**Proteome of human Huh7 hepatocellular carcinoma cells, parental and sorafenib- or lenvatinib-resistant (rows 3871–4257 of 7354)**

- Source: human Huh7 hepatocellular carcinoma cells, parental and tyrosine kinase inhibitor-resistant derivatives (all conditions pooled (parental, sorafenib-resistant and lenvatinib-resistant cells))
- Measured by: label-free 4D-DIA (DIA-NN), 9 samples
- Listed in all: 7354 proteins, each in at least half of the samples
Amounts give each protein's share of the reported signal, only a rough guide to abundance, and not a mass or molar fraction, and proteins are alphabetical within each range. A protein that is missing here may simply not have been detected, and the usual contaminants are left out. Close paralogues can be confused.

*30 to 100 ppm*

| gene | name |
| --- | --- |
| AASDHPPT | L-aminoadipate-semialdehyde dehydrogenase-phosphopantetheinyl transferase |
| ABCC3 | ATP-binding cassette sub-family C member 3 |
| ABHD15 | Protein ABHD15 |
| ACACA | Acetyl-CoA carboxylase 1 |
| ACY1 | Aminoacylase-1 |
| ADCY9 | Adenylate cyclase type 9 |
| AFF4 | AF4/FMR2 family member 4 |
| AFG2A | ATPase family gene 2 protein homolog A |
| AGPAT3 | 1-acyl-sn-glycerol-3-phosphate acyltransferase gamma |
| AJUBA | LIM domain-containing protein ajuba |
| AK6 | Adenylate kinase isoenzyme 6 |
| ALDH1L2 | Mitochondrial 10-formyltetrahydrofolate dehydrogenase |
| ALDH3B1 | Aldehyde dehydrogenase family 3 member B1 |
| AP1G2 | AP-1 complex subunit gamma-like 2 |
| AP3S1 | AP-3 complex subunit sigma-1 |
| APC | Adenomatous polyposis coli protein |
| ARFGAP3 | ADP-ribosylation factor GTPase-activating protein 3 |
| ARFRP1 | ADP-ribosylation factor-related protein 1 |
| ARHGAP17 | Rho GTPase-activating protein 17 |
| ARHGAP18 | Rho GTPase-activating protein 18 |
| ARHGEF11 | Rho guanine nucleotide exchange factor 11 |
| ARHGEF18 | Rho guanine nucleotide exchange factor 18 |
| ARHGEF7 | Rho guanine nucleotide exchange factor 7 |
| ARL15 | ADP-ribosylation factor-like protein 15 |
| ARL5B | ADP-ribosylation factor-like protein 5B |
| ASL | Argininosuccinate lyase |
| ATP6V1F | V-type proton ATPase subunit F |
| ATP8B1 | Phospholipid-transporting ATPase IC |
| BAZ1A | Bromodomain adjacent to zinc finger domain protein 1A |
| BEND3 | BEN domain-containing protein 3 |
| BET1L | BET1-like protein |
| BIRC5 | Baculoviral IAP repeat-containing protein 5 |
| BLVRA | Biliverdin reductase A |
| BOD1L1 | Biorientation of chromosomes in cell division protein 1-like 1 |
| BOLA1 | BolA-like protein 1 |
| BORCS7 | BLOC-1-related complex subunit 7 |
| BTAF1 | TATA-binding protein-associated factor 172 |
| BTD | Biotinidase |
| C1orf122 | Uncharacterized protein C1orf122 |
| C1orf174 | UPF0688 protein C1orf174 |
| CACTIN | Splicing factor Cactin |
| CAMK2G | Calcium/calmodulin-dependent protein kinase type II subunit gamma |
| CARS2 | Probable cysteine--tRNA ligase, mitochondrial |
| CASP7 | Caspase-7 |
| CBX8 | Chromobox protein homolog 8 |
| CC2D1A | Coiled-coil and C2 domain-containing protein 1A |
| CCDC6 | Coiled-coil domain-containing protein 6 |
| CD2AP | CD2-associated protein |
| CDC23 | Cell division cycle protein 23 homolog |
| CDC34 | Ubiquitin-conjugating enzyme E2 R1 |
| CDH16 | Cadherin-16 |
| CENPF | Centromere protein F |
| CEP152 | Centrosomal protein of 152 kDa |
| CFAP45 | Cilia- and flagella-associated protein 45 |
| CGNL1 | Cingulin-like protein 1 |
| CHCHD5 | Coiled-coil-helix-coiled-coil-helix domain-containing protein 5 |
| CHCHD7 | Coiled-coil-helix-coiled-coil-helix domain-containing protein 7 |
| CHMP4A | Charged multivesicular body protein 4a |
| CIP2A | Protein CIP2A |
| CIT | Citron Rho-interacting kinase |
| CLASP1 | CLIP-associating protein 1 |
| CLCN3 | H(+)/Cl(-) exchange transporter 3 |
| CLDN12 | Claudin-12 |
| CNOT9 | CCR4-NOT transcription complex subunit 9 |
| COA1 | Cytochrome c oxidase assembly factor 1 homolog |
| COG1 | Conserved oligomeric Golgi complex subunit 1 |
| COG2 | Conserved oligomeric Golgi complex subunit 2 |
| COG3 | Conserved oligomeric Golgi complex subunit 3 |
| COG4 | Conserved oligomeric Golgi complex subunit 4 |
| COL12A1 | Collagen alpha-1(XII) chain |
| COPS5 | COP9 signalosome complex subunit 5 |
| COQ9 | Ubiquinone biosynthesis protein COQ9, mitochondrial |
| CORO2A | Coronin-2A |
| CPPED1 | Serine/threonine-protein phosphatase CPPED1 |
| CRIM1 | Cysteine-rich motor neuron 1 protein |
| CRP | C-reactive protein |
| CTDSPL | CTD small phosphatase-like protein |
| CTSF | Cathepsin F |
| CUSTOS | Protein CUSTOS |
| CWC15 | Spliceosome-associated protein CWC15 homolog |
| CX3CL1 | Fractalkine |
| CXXC1 | CXXC-type zinc finger protein 1 |
| CYP27A1 | Sterol 26-hydroxylase, mitochondrial |
| D2HGDH | D-2-hydroxyglutarate dehydrogenase, mitochondrial |
| DAPK1 | Death-associated protein kinase 1 |
| DCAKD | Dephospho-CoA kinase domain-containing protein |
| DCUN1D1 | DCN1-like protein 1 |
| DCUN1D3 | DCN1-like protein 3 |
| DDAH2 | Putative hydrolase DDAH2 |
| DDX55 | ATP-dependent RNA helicase DDX55 |
| DGCR8 | Microprocessor complex subunit DGCR8 |
| DHPS | Deoxyhypusine synthase |
| DHRS13 | Dehydrogenase/reductase SDR family member 13 |
| DNLZ | DNL-type zinc finger protein |
| DNMT3A | DNA (cytosine-5-)-methyltransferase |
| DRG2 | Developmentally-regulated GTP-binding protein 2 |
| DTD2 | D-aminoacyl-tRNA deacylase 2 |
| ECPAS | Proteasome adapter and scaffold protein ECM29 |
| EEFSEC | Selenocysteine-specific elongation factor |
| EIF2B3 | Translation initiation factor eIF2B subunit gamma |
| EMC8 | ER membrane protein complex subunit 8 |
| EPB41L5 | Band 4.1-like protein 5 |
| ERCC2 | General transcription and DNA repair factor IIH helicase subunit XPD |
| EXOC4 | Exocyst complex component 4 |
| FAM20B | Glycosaminoglycan xylosylkinase |
| FAM83H | Protein FAM83H |
| FARS2 | Phenylalanine--tRNA ligase, mitochondrial |
| FBLN1 | Fibulin-1 |
| FGD4 | FYVE, RhoGEF and PH domain-containing protein 4 |
| FHIP2A | FHF complex subunit HOOK interacting protein 2A |
| FKBP15 | FK506-binding protein 15 |
| FUCA1 | Tissue alpha-L-fucosidase |
| FYTTD1 | UAP56-interacting factor |
| GBA2 | Non-lysosomal glucosylceramidase |
| GDAP1 | Ganglioside-induced differentiation-associated protein 1 |
| GFAP | Glial fibrillary acidic protein |
| GGCT | Gamma-glutamylcyclotransferase |
| GM2A | Ganglioside GM2 activator |
| GMDS | GDP-mannose 4,6 dehydratase |
| GOLPH3 | Golgi phosphoprotein 3 |
| GSDMD | Gasdermin-D |
| GSPT2 | Eukaryotic peptide chain release factor GTP-binding subunit ERF3B |
| GTF2H4 | General transcription factor IIH subunit 4 |
| GTPBP1 | GTP-binding protein 1 |
| HABP4 | Intracellular hyaluronan-binding protein 4 |
| HDAC6 | Protein deacetylase HDAC6 |
| HEATR3 | HEAT repeat-containing protein 3 |
| HERPUD2 | Homocysteine-responsive endoplasmic reticulum-resident ubiquitin-like domain member 2 protein |
| HLA-C | HLA class I histocompatibility antigen, C alpha chain |
| HMG20B | SWI/SNF-related matrix-associated actin-dependent regulator of chromatin subfamily E member 1-related |
| HNF1A | Hepatocyte nuclear factor 1-alpha |
| HPGD | 15-hydroxyprostaglandin dehydrogenase [NAD(+)] |
| HPS6 | BLOC-2 complex member HPS6 |
| IGSF3 | Immunoglobulin superfamily member 3 |
| ILKAP | Integrin-linked kinase-associated serine/threonine phosphatase 2C |
| ING4 | Inhibitor of growth protein 4 |
| INTS10 | Integrator complex subunit 10 |
| INTS12 | Integrator complex subunit 12 |
| INTS14 | Integrator complex subunit 14 |
| INTS8 | Integrator complex subunit 8 |
| ITFG1 | T-cell immunomodulatory protein |
| ITPR1 | Inositol 1,4,5-trisphosphate-gated calcium channel ITPR1 |
| ITPR2 | Inositol 1,4,5-trisphosphate-gated calcium channel ITPR2 |
| JCAD | Junctional cadherin 5-associated protein |
| JUND | Transcription factor JunD |
| KANK2 | KN motif and ankyrin repeat domain-containing protein 2 |
| KAT7 | Histone acetyltransferase KAT7 |
| KAT8 | Histone acetyltransferase KAT8 |
| KLF5 | Krueppel-like factor 5 |
| LETMD1 | LETM1 domain-containing protein 1 |
| LGMN | Legumain |
| LGR4 | Leucine-rich repeat-containing G-protein coupled receptor 4 |
| LRCH3 | DISP complex protein LRCH3 |
| LRP4 | Low-density lipoprotein receptor-related protein 4 |
| LTN1 | E3 ubiquitin-protein ligase listerin |
| LTV1 | Protein LTV1 homolog |
| MAP1LC3B2/MAP1LC3B | Microtubule-associated protein 1 light chain 3 beta 2 |
| MAP4K4 | Mitogen-activated protein kinase kinase kinase kinase 4 |
| MAP7 | Ensconsin |
| MBLAC2 | Acyl-coenzyme A thioesterase MBLAC2 |
| MCM3AP | Germinal-center associated nuclear protein |
| MEAF6 | Chromatin modification-related protein MEAF6 |
| MED12 | Mediator of RNA polymerase II transcription subunit 12 |
| MED19 | Mediator of RNA polymerase II transcription subunit 19 |
| MED21 | Mediator of RNA polymerase II transcription subunit 21 |
| MED24 | Mediator of RNA polymerase II transcription subunit 24 |
| MED25 | Mediator of RNA polymerase II transcription subunit 25 |
| MED27 | Mediator of RNA polymerase II transcription subunit 27 |
| MED8 | Mediator of RNA polymerase II transcription subunit 8 |
| MET | Hepatocyte growth factor receptor |
| METTL16 | RNA N(6)-adenosine-methyltransferase METTL16 |
| MFSD8 | Major facilitator superfamily domain-containing protein 8 |
| MGAT4B | Alpha-1,3-mannosyl-glycoprotein 4-beta-N-acetylglucosaminyltransferase B |
| MIB1 | E3 ubiquitin-protein ligase MIB1 |
| MICOS13 | MICOS complex subunit MIC13 |
| MIEN1 | Migration and invasion enhancer 1 |
| MLH1 | DNA mismatch repair protein Mlh1 |
| MLYCD | Malonyl-CoA decarboxylase, mitochondrial |
| MORF4L2 | Mortality factor 4-like protein 2 |
| MRPL32 | Large ribosomal subunit protein bL32m |
| MRPS18C | Small ribosomal subunit protein bS18m |
| MT-ND5 | NADH-ubiquinone oxidoreductase chain 5 |
| MTERF3 | Transcription termination factor 3, mitochondrial |
| MTF2 | Metal-response element-binding transcription factor 2 |
| MTFR2 | Mitochondrial fission regulator 2 |
| MTIF3 | Translation initiation factor IF-3, mitochondrial |
| MTOR | Serine/threonine-protein kinase mTOR |
| MUC1 | Mucin-1 |
| MYO1E | Unconventional myosin-Ie |
| NAA40 | N-alpha-acetyltransferase 40 |
| NAPRT | Nicotinate phosphoribosyltransferase |
| NCAPG | Condensin complex subunit 3 |
| NCOR1 | Nuclear receptor corepressor 1 |
| NDUFAF7 | Protein arginine methyltransferase NDUFAF7, mitochondrial |
| NECTIN3 | Nectin-3 |
| NEDD4 | E3 ubiquitin-protein ligase NEDD4 |
| NELFB | Negative elongation factor B |
| NHERF2 | Na(+)/H(+) exchange regulatory cofactor NHE-RF2 |
| NKAPD1 | Uncharacterized protein NKAPD1 |
| NR3C1 | Glucocorticoid receptor |
| NSMCE3 | Non-structural maintenance of chromosomes element 3 homolog |
| NSMCE4A | Non-structural maintenance of chromosomes element 4 homolog A |
| NT5C2 | Cytosolic purine 5'-nucleotidase |
| NUDT9 | ADP-ribose pyrophosphatase, mitochondrial |
| NUS1 | Dehydrodolichyl diphosphate synthase complex subunit NUS1 |
| ODR4 | Protein odr-4 homolog |
| ORM2 | Alpha-1-acid glycoprotein 2 |
| OSBPL11 | Oxysterol-binding protein-related protein 11 |
| P3H4 | Endoplasmic reticulum protein SC65 |
| PAFAH2 | Platelet-activating factor acetylhydrolase 2, cytoplasmic |
| PAG1 | Phosphoprotein associated with glycosphingolipid-enriched microdomains 1 |
| PALS1 | Protein PALS1 |
| PARP12 | Protein mono-ADP-ribosyltransferase PARP12 |
| PARP2 | Poly [ADP-ribose] polymerase 2 |
| PATL1 | Protein PAT1 homolog 1 |
| PCF11 | Pre-mRNA cleavage complex 2 protein Pcf11 |
| PDK3 | [Pyruvate dehydrogenase (acetyl-transferring)] kinase isozyme 3, mitochondrial |
| PET117 | Protein PET117 homolog, mitochondrial |
| PEX6 | Peroxisomal ATPase PEX6 |
| PGM1 | Phosphoglucomutase-1 |
| PHF10 | PHD finger protein 10 |
| PHF23 | PHD finger protein 23 |
| PHPT1 | 14 kDa phosphohistidine phosphatase |
| PIN4 | Peptidyl-prolyl cis-trans isomerase NIMA-interacting 4 |
| PLCB3 | 1-phosphatidylinositol 4,5-bisphosphate phosphodiesterase beta-3 |
| PLEKHA7 | Pleckstrin homology domain-containing family A member 7 |
| PLXNC1 | Plexin-C1 |
| POLR2K | DNA-directed RNA polymerases I, II, and III subunit RPABC4 |
| POP4 | Ribonuclease P protein subunit p29 |
| PPP2R5C | Serine/threonine-protein phosphatase 2A 56 kDa regulatory subunit gamma isoform |
| PPP2R5D | Serine/threonine-protein phosphatase 2A 56 kDa regulatory subunit delta isoform |
| PPP5C | Serine/threonine-protein phosphatase 5 |
| PRCC | Proline-rich protein PRCC |
| PRDM2 | PR domain zinc finger protein 2 |
| PRELID1 | PRELI domain-containing protein 1, mitochondrial |
| PRIM2 | DNA primase large subunit |
| PRKAB1 | 5'-AMP-activated protein kinase subunit beta-1 |
| PRKCD | Protein kinase C delta type |
| PRPF38B | Pre-mRNA-splicing factor 38B |
| PRRC1 | Protein PRRC1 |
| PSEN2 | Presenilin-2 |
| PSMG2 | Proteasome assembly chaperone 2 |
| PTPA | Serine/threonine-protein phosphatase 2A activator |
| PTRH1 | Peptidyl-tRNA hydrolase |
| PUM2 | Pumilio RNA binding family member 2 |
| RANBP10 | Ran-binding protein 10 |
| RANBP9 | Ran-binding protein 9 |
| RAP2C | Ras-related protein Rap-2c |
| RB1CC1 | RB1-inducible coiled-coil protein 1 |
| RBFOX2 | RNA binding protein fox-1 homolog 2 |
| RBM15B | Putative RNA-binding protein 15B |
| RBMS2 | RNA-binding motif, single-stranded-interacting protein 2 |
| RBPMS | RNA-binding protein with multiple splicing |
| RFTN1 | Raftlin |
| RHBDD2 | Rhomboid domain-containing protein 2 |
| RHBDF2 | Inactive rhomboid protein 2 |
| RHEB | GTP-binding protein Rheb |
| RIOK1 | Serine/threonine-protein kinase RIO1 |
| RNF20 | E3 ubiquitin-protein ligase BRE1A |
| RNF40 | E3 ubiquitin-protein ligase BRE1B |
| ROCK1 | Rho-associated protein kinase 1 |
| RPAP3 | RNA polymerase II-associated protein 3 |
| RREB1 | Ras-responsive element-binding protein 1 |
| RRM1 | Ribonucleoside-diphosphate reductase large subunit |
| RSPRY1 | RING finger and SPRY domain-containing protein 1 |
| RSU1 | Ras suppressor protein 1 |
| RTCA | RNA 3'-terminal phosphate cyclase |
| RTF1 | RNA polymerase-associated protein RTF1 homolog |
| S1PR3 | Sphingosine 1-phosphate receptor 3 |
| SAA4 | Serum amyloid A-4 protein |
| SAP30 | Histone deacetylase complex subunit SAP30 |
| SDC2 | Syndecan-2 |
| SDE2 | Splicing regulator SDE2 |
| SDHAF2 | Succinate dehydrogenase assembly factor 2, mitochondrial |
| SEC24A | Protein transport protein Sec24A |
| SEC24B | Protein transport protein Sec24B |
| SELENOO | Protein adenylyltransferase SelO, mitochondrial |
| SELENOP | Selenoprotein P |
| SELENOT | Thioredoxin reductase-like selenoprotein T |
| SEPHS1 | Selenide, water dikinase 1 |
| SERAC1 | Protein SERAC1 |
| SERPINB9 | Serpin B9 |
| SETD2 | Histone-lysine N-methyltransferase SETD2 |
| SFXN2 | Sideroflexin-2 |
| SGMS1 | Phosphatidylcholine:ceramide cholinephosphotransferase 1 |
| SGO2 | Shugoshin 2 |
| SGSH | N-sulphoglucosamine sulphohydrolase |
| SH3BP1 | SH3 domain-binding protein 1 |
| SH3GLB1 | Endophilin-B1 |
| SHCBP1 | SHC SH2 domain-binding protein 1 |
| SINHCAF | SIN3-HDAC complex-associated factor |
| SIRT5 | NAD-dependent protein deacylase sirtuin-5, mitochondrial |
| SIRT6 | NAD-dependent protein deacylase sirtuin-6 |
| SLC25A44 | Solute carrier family 25 member 44 |
| SLC27A2 | Long-chain fatty acid transport protein 2 |
| SLC27A3 | Long-chain fatty acid transport protein 3 |
| SLC30A9 | Proton-coupled zinc antiporter SLC30A9, mitochondrial |
| SLC34A2 | Sodium-dependent phosphate transport protein 2B |
| SLC35A2 | UDP-galactose translocator |
| SLC35A3 | UDP-N-acetylglucosamine transporter |
| SLC35E1 | Solute carrier family 35 member E1 |
| SLC46A1 | Proton-coupled folate transporter |
| SMAD3 | Mothers against decapentaplegic homolog 3 |
| SMC6 | Structural maintenance of chromosomes protein 6 |
| SMTN | Smoothelin |
| SP110 | Sp110 nuclear body protein |
| SPTBN2 | Spectrin beta chain |
| SS18L1 | Calcium-responsive transactivator |
| SSU72 | RNA polymerase II subunit A C-terminal domain phosphatase SSU72 |
| STAT3 | Signal transducer and activator of transcription 3 |
| STIM2 | Stromal interaction molecule 2 |
| STK24 | Serine/threonine-protein kinase 24 |
| STX16 | Syntaxin-16 |
| STX2 | Syntaxin-2 |
| STX6 | Syntaxin-6 |
| SUCO | SUN domain-containing ossification factor |
| SULT1A1 | Sulfotransferase 1A1 |
| SUV39H1 | Histone-lysine N-methyltransferase SUV39H1 |
| SYF2 | Pre-mRNA-splicing factor SYF2 |
| SYNE2 | Nesprin-2 |
| TAB1 | TGF-beta-activated kinase 1 and MAP3K7-binding protein 1 |
| TADA2B | Transcriptional adapter 2-beta |
| TAMM41 | Phosphatidate cytidylyltransferase, mitochondrial |
| TAPBPL | Tapasin-related protein |
| TASOR | Protein TASOR |
| TASOR2 | Protein TASOR 2 |
| TBL1X | F-box-like/WD repeat-containing protein TBL1X |
| TCF20 | Transcription factor 20 |
| TDRKH | Tudor and KH domain-containing protein |
| TEFM | Transcription elongation factor, mitochondrial |
| TERF2 | Telomeric repeat-binding factor 2 |
| TESC | Calcineurin B homologous protein 3 |
| TEX2 | Testis-expressed protein 2 |
| TGFBR3 | Transforming growth factor beta receptor type 3 |
| TLK1 | Serine/threonine-protein kinase tousled-like 1 |
| TMCC1 | Transmembrane and coiled-coil domains protein 1 |
| TMCO3 | Transmembrane and coiled-coil domain-containing protein 3 |
| TMEM131 | Transmembrane protein 131 |
| TMEM132A | Transmembrane protein 132A |
| TMEM163 | Transmembrane protein 163 |
| TMEM165 | Putative divalent cation/proton antiporter TMEM165 |
| TMEM184A | Transmembrane protein 184A |
| TMUB2 | Transmembrane and ubiquitin-like domain-containing protein 2 |
| TNRC18 | Trinucleotide repeat-containing gene 18 protein |
| TNS3 | Tensin-3 |
| TOE1 | Target of EGR1 protein 1 |
| TOP3A | DNA topoisomerase 3-alpha |
| TPCN1 | Two pore channel protein 1 |
| TPD52L1 | Tumor protein D53 |
| TRAPPC1 | Trafficking protein particle complex subunit 1 |
| TRIM26 | Tripartite motif-containing protein 26 |
| TSNAX | Translin-associated protein X |
| TSPYL1 | Testis-specific Y-encoded-like protein 1 |
| TTC33 | Tetratricopeptide repeat protein 33 |
| TTLL12 | Tubulin--tyrosine ligase-like protein 12 |
| TTN | Titin |
| TUBB3 | Tubulin beta-3 chain |
| UBA6 | Ubiquitin-like modifier-activating enzyme 6 |
| UBE2E1 | Ubiquitin-conjugating enzyme E2 E1 |
| UBE2J1 | Ubiquitin-conjugating enzyme E2 J1 |
| UBE2S | Ubiquitin-conjugating enzyme E2 S |
| UFC1 | Ubiquitin-fold modifier-conjugating enzyme 1 |
| UGT1A1 | UDP-glucuronosyltransferase 1A1 |
| UGT2B4 | UDP-glucuronosyltransferase 2B4 |
| UNG | Uracil-DNA glycosylase |
| USP15 | Ubiquitin carboxyl-terminal hydrolase 15 |
| VAC14 | Protein VAC14 homolog |
| VANGL1 | Vang-like protein 1 |
| VWF | von Willebrand factor |
| WAPL | Wings apart-like protein homolog |
| WWOX | WW domain-containing oxidoreductase |
| XPNPEP1 | Xaa-Pro aminopeptidase 1 |
| XPR1 | Solute carrier family 53 member 1 |
| ZBTB4 | Zinc finger and BTB domain-containing protein 4 |
| ZC3H8 | Zinc finger CCCH domain-containing protein 8 |
| ZCCHC17 | Zinc finger CCHC domain-containing protein 17 |
| ZCCHC9 | Zinc finger CCHC domain-containing protein 9 |
| ZFHX2 | Zinc finger homeobox protein 2 |
| ZFP91 | E3 ubiquitin-protein ligase ZFP91 |
| ZNF106 | Zinc finger protein 106 |
| ZNF148 | Zinc finger protein 148 |
| ZNF217 | Zinc finger protein 217 |
| ZNF292 | Zinc finger protein 292 |
| ZNF444 | Zinc finger protein 444 |
| ZNF579 | Zinc finger protein 579 |
| ZNF598 | E3 ubiquitin-protein ligase ZNF598 |
| ZNF800 | Zinc finger protein 800 |